## ATP-dependent zinc metalloprotease FTSH 9, chloroplastic (FTSH9), Arabidopsis thaliana [Q9FIM2]

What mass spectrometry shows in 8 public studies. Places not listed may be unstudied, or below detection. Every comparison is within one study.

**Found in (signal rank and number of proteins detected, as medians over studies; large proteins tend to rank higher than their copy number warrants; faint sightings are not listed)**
- shoot | no. 2100 of 3700 (1 study)
- seedling | no. 2500 of 4700 (5 studies, 1400 to 4700)
- whole plant | no. 4500 of 10000 (1 study)

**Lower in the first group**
- 150 mM NaCl for 2 days vs untreated, in Col-0 [seedlings of Arabidopsis thaliana Col-0]: 1.5-fold (n=3)
- cycloheximide (24 h) vs no cycloheximide (24 h), wild type [15-day-old Arabidopsis thaliana Col-0 seedlings grown on MS agar with 1% sucrose]: 1.9-fold (n=5)
- carbon starvation vs control with carbon, in atg7 knockout [Arabidopsis thaliana plants]: 2.2-fold (n=4)
- carbon starvation vs control with carbon, in atg8 nine-gene mutant [Arabidopsis thaliana plants]: 2.3-fold (n=4)